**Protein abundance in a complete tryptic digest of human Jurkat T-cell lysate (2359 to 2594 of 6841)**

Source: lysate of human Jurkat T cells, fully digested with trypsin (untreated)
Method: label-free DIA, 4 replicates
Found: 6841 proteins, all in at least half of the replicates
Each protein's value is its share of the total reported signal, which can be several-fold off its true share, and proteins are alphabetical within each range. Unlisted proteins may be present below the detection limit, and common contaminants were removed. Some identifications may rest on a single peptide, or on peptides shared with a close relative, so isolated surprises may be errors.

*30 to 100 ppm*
gene	protein
AAMP	Angio-associated migratory cell protein
ABCC1	Multidrug resistance-associated protein 1
ACAA1	3-ketoacyl-CoA thiolase, peroxisomal
ACAA2	3-ketoacyl-CoA thiolase, mitochondrial
ACADS	Short-chain specific acyl-CoA dehydrogenase, mitochondrial
ACAP2	Arf-GAP with coiled-coil, ANK repeat and PH domain-containing protein 2
ACOX1	Peroxisomal acyl-coenzyme A oxidase 1
ACSL4	Long-chain-fatty-acid--CoA ligase 4
AFG2B	ATPase family gene 2 protein homolog B
AGO2	Protein argonaute-2
AGPS	Alkyldihydroxyacetonephosphate synthase, peroxisomal
AK6	Adenylate kinase isoenzyme 6
AKT2	RAC-beta serine/threonine-protein kinase
ALDH1B1	Aldehyde dehydrogenase X, mitochondrial
ALDH5A1	Succinate-semialdehyde dehydrogenase, mitochondrial
ALKBH5	RNA demethylase ALKBH5
ANKFY1	Rabankyrin-5
ARFGAP2	ADP-ribosylation factor GTPase-activating protein 2
ARFGEF1	Brefeldin A-inhibited guanine nucleotide-exchange protein 1
ARL1	ADP-ribosylation factor-like protein 1
ARMC6	Armadillo repeat-containing protein 6
ARRB1	Beta-arrestin-1
ASMTL	Probable bifunctional dTTP/UTP pyrophosphatase/methyltransferase protein
BAG5	BAG family molecular chaperone regulator 5
BCAS3	BCAS3 microtubule associated cell migration factor
BOP1	Ribosome biogenesis protein BOP1
BRAF	Serine/threonine-protein kinase B-raf
CAND2	Cullin-associated NEDD8-dissociated protein 2
CBX1	Chromobox protein homolog 1
CCZ1B/CCZ1	Vacuolar fusion protein CCZ1 homolog B
CD3D	T-cell surface glycoprotein CD3 delta chain
CDC123	Translation initiation factor eIF2 assembly protein
CDC27	Cell division cycle protein 27 homolog
CDC45	Cell division control protein 45 homolog
CDK7	Cyclin-dependent kinase 7
CENPV	Centromere protein V
CEP97	Centrosomal protein of 97 kDa
CERT1	Ceramide transfer protein
CHAF1B	Chromatin assembly factor 1 subunit B
CHMP6	Charged multivesicular body protein 6
CIAO1	Probable cytosolic iron-sulfur protein assembly protein CIAO1
CLP1	Polyribonucleotide 5'-hydroxyl-kinase Clp1
CLUH	Clustered mitochondria protein homolog
CMSS1	Protein CMSS1
CNOT3	CCR4-NOT transcription complex subunit 3
CNPY3	Protein canopy homolog 3
COMMD4	COMM domain-containing protein 4
COMMD6	COMM domain-containing protein 6
COX5B	Cytochrome c oxidase subunit 5B, mitochondrial
COX7A2	Cytochrome c oxidase subunit 7A2, mitochondrial
CTBP2	C-terminal-binding protein 2
CTH	Cystathionine gamma-lyase
CYB5B	Cytochrome b5 type B
CYHR1	Cysteine and histidine-rich protein 1
CYTH1	Cytohesin-1
DCP1A	mRNA-decapping enzyme 1A
DCTD	Deoxycytidylate deaminase
DDB2	DNA damage-binding protein 2
DDX24	ATP-dependent RNA helicase DDX24
DDX54	ATP-dependent RNA helicase DDX54
DGKH	Diacylglycerol kinase eta
DLGAP5	Disks large-associated protein 5
DNAJB11	DnaJ homolog subfamily B member 11
DNM1	Dynamin-1
DPF2	Zinc finger protein ubi-d4
DSCC1	Sister chromatid cohesion protein DCC1
DUSP3	Dual specificity protein phosphatase 3
DYNC1LI2	Cytoplasmic dynein 1 light intermediate chain 2
DYNC2H1	Cytoplasmic dynein 2 heavy chain 1
EIF2B2	Translation initiation factor eIF2B subunit beta
ENOSF1	Mitochondrial enolase superfamily member 1
EVL	Ena/VASP-like protein
EXOC1	Exocyst complex component 1
FADD	FAS-associated death domain protein
FAM162A	Protein FAM162A
FDXR	NADPH:adrenodoxin oxidoreductase, mitochondrial
FIBP	Acidic fibroblast growth factor intracellular-binding protein
FKBP15	FK506-binding protein 15
FLOT1	Flotillin-1
FUBP3	Far upstream element-binding protein 3
GALNT2	Polypeptide N-acetylgalactosaminyltransferase 2
GCA	Grancalcin
GCSH	Glycine cleavage system H protein, mitochondrial
GEMIN4	Gem-associated protein 4
GEMIN5	Gem-associated protein 5
GGA2	ADP-ribosylation factor-binding protein GGA2
GSK3A	Glycogen synthase kinase-3 alpha
GSKIP	GSK3B-interacting protein
GTF3C1	General transcription factor 3C polypeptide 1
GUSB	Beta-glucuronidase
HAUS6	HAUS augmin-like complex subunit 6
HEATR1	HEAT repeat-containing protein 1
HEXIM1	Protein HEXIM1
HIBADH	3-hydroxyisobutyrate dehydrogenase, mitochondrial
HSBP1	Heat shock factor-binding protein 1
HSF1	Heat shock factor protein 1
IFT27	Intraflagellar transport protein 27 homolog
IKBKB	Inhibitor of nuclear factor kappa-B kinase subunit beta
INTS3	Integrator complex subunit 3
IRF2BP2	Interferon regulatory factor 2-binding protein 2
IVD	Isovaleryl-CoA dehydrogenase, mitochondrial
KATNA1	Katanin p60 ATPase-containing subunit A1
KATNAL1	Katanin p60 ATPase-containing subunit A-like 1
KATNB1	Katanin p80 WD40 repeat-containing subunit B1
KCTD12	BTB/POZ domain-containing protein KCTD12
KIF16B	Kinesin-like protein KIF16B
KRI1	Protein KRI1 homolog
KRR1	KRR1 small subunit processome component homolog
KRT7	Keratin, type II cytoskeletal 7
LACTB2	Endoribonuclease LACTB2
LEF1	Lymphoid enhancer-binding factor 1
LIMA1	LIM domain and actin-binding protein 1
LMAN2	Vesicular integral-membrane protein VIP36
LSG1	Large subunit GTPase 1 homolog
LSM14B	Protein LSM14 homolog B
LUZP1	Leucine zipper protein 1
LYPLAL1	Lysophospholipase-like protein 1
MALT1	Mucosa-associated lymphoid tissue lymphoma translocation protein 1
MAP2K6	Dual specificity mitogen-activated protein kinase kinase 6
MAP4K1	Mitogen-activated protein kinase kinase kinase kinase 1
MBD3	Methyl-CpG-binding domain protein 3
MED15	Mediator of RNA polymerase II transcription subunit 15
MED27	Mediator of RNA polymerase II transcription subunit 27
METTL14	N(6)-adenosine-methyltransferase non-catalytic subunit METTL14
MNDA	Myeloid cell nuclear differentiation antigen
MOB1B	MOB kinase activator 1B
MRI1	Methylthioribose-1-phosphate isomerase
MRPS27	Small ribosomal subunit protein mS27
MRPS6	Small ribosomal subunit protein bS6m
MTA1	Metastasis-associated protein MTA1
MTX1	Metaxin-1
MZT2B	Mitotic-spindle organizing protein 2B
NAA30	N-alpha-acetyltransferase 30
NCAPG2	Condensin-2 complex subunit G2
NCOR2	Nuclear receptor corepressor 2
NDUFS8	NADH dehydrogenase [ubiquinone] iron-sulfur protein 8, mitochondrial
NEDD4L	E3 ubiquitin-protein ligase NEDD4-like
NFKB2	Nuclear factor NF-kappa-B p100 subunit
NMRAL1	NmrA-like family domain-containing protein 1
NOB1	RNA-binding protein NOB1
NUDT4	Diphosphoinositol polyphosphate phosphohydrolase 2
NUP188	Nucleoporin NUP188
NUP88	Nuclear pore complex protein Nup88
OARD1	ADP-ribose glycohydrolase OARD1
OAS3	2'-5'-oligoadenylate synthase 3
OGFOD1	Prolyl 3-hydroxylase OGFOD1
OGT	UDP-N-acetylglucosamine--peptide N-acetylglucosaminyltransferase 110 kDa subunit
OPTN	Optineurin
PALS2	Protein PALS2
PATL1	Protein PAT1 homolog 1
PCBD1	Pterin-4-alpha-carbinolamine dehydratase
PCIF1	mRNA (2'-O-methyladenosine-N(6)-)-methyltransferase
PDCD2L	Programmed cell death protein 2-like
PDCL	Phosducin-like protein
PDPK1	3-phosphoinositide-dependent protein kinase 1
PELO	Protein pelota homolog
PES1	Pescadillo homolog
PGAM5	Serine/threonine-protein phosphatase PGAM5, mitochondrial
PHAX	Phosphorylated adapter RNA export protein
PIH1D1	PIH1 domain-containing protein 1
PIK3R4	Phosphoinositide 3-kinase regulatory subunit 4
PIP4K2C	Phosphatidylinositol 5-phosphate 4-kinase type-2 gamma
PLEC	Plectin
POLA2	DNA polymerase alpha subunit B
POLR2I	DNA-directed RNA polymerase II subunit RPB9
POLR2M	DNA-directed RNA polymerase II subunit GRINL1A, isoforms 4/5
PPP1R18	Phostensin
PRKD2	Serine/threonine-protein kinase D2
PRMT3	Protein arginine N-methyltransferase 3
PRPF38B	Pre-mRNA-splicing factor 38B
PRPF39	Pre-mRNA-processing factor 39
PSME3IP1	PSME3-interacting protein
PSMG4	Proteasome assembly chaperone 4
PUDP	Pseudouridine-5'-phosphatase
PYCR3	Pyrroline-5-carboxylate reductase 3
QDPR	Dihydropteridine reductase
RAB18	Ras-related protein Rab-18
RABEPK	Rab9 effector protein with kelch motifs
RBM27	RNA-binding protein 27
RCN2	Reticulocalbin-2
RGS10	Regulator of G-protein signaling 10
RIOX1	Ribosomal oxygenase 1
RMDN1	Regulator of microtubule dynamics protein 1
RNF214	RING finger protein 214
RPP38	Ribonuclease P protein subunit p38
RRAGC	Ras-related GTP-binding protein C
SCYL1	N-terminal kinase-like protein
SDAD1	Protein SDA1 homolog
SEPHS2	Selenide, water dikinase 2
SEPTIN8	Septin-8
SIT1	Signaling threshold-regulating transmembrane adapter 1
SKIC3	Superkiller complex protein 3
SLC25A6	ADP/ATP translocase 3
SLC29A1	Equilibrative nucleoside transporter 1
SLC43A3	Equilibrative nucleobase transporter 1
SLX9	Ribosome biogenesis protein SLX9 homolog
SMAP2	Stromal membrane-associated protein 2
SNX27	Sorting nexin-27
SPAG9	C-Jun-amino-terminal kinase-interacting protein 4
SRA1	Steroid receptor RNA activator 1
SSBP3	Single-stranded DNA-binding protein 3
STAMBP	STAM-binding protein
SURF4	Surfeit locus protein 4
SYNGR1	Synaptogyrin-1
TBC1D10A	TBC1 domain family member 10A
TCF12	Transcription factor 12
TDP2	Tyrosyl-DNA phosphodiesterase 2
TELO2	Telomere length regulation protein TEL2 homolog
TFIP11	Tuftelin-interacting protein 11
THY1	Thy-1 membrane glycoprotein
TIGAR	Fructose-2,6-bisphosphatase TIGAR
TOM1	Target of Myb1 membrane trafficking protein
TOMM20	Mitochondrial import receptor subunit TOM20 homolog
TOX4	TOX high mobility group box family member 4
TRAPPC5	Trafficking protein particle complex subunit 5
TRIO	Triple functional domain protein
TSEN34	tRNA-splicing endonuclease subunit Sen34
TSPAN7	Tetraspanin-7
TUBB6	Tubulin beta-6 chain
UBA52	Ubiquitin-ribosomal protein eL40 fusion protein
UBE2L6	Ubiquitin/ISG15-conjugating enzyme E2 L6
UBL5	Ubiquitin-like protein 5
UBQLN2	Ubiquilin-2
UFL1	E3 UFM1-protein ligase 1
UHRF1	E3 ubiquitin-protein ligase UHRF1
UPF2	Regulator of nonsense transcripts 2
UQCRC2	Cytochrome b-c1 complex subunit 2, mitochondrial
VAMP2	Vesicle-associated membrane protein 2
WDR36	WD repeat-containing protein 36
XPC	DNA repair protein complementing XP-C cells
XRN1	5'-3' exoribonuclease 1
ZC3H14	Zinc finger CCCH domain-containing protein 14
ZC3H4	Zinc finger CCCH domain-containing protein 4
ZC3HC1	Zinc finger C3HC-type protein 1
ZMYM2	Zinc finger MYM-type protein 2
ZNF326	DBIRD complex subunit ZNF326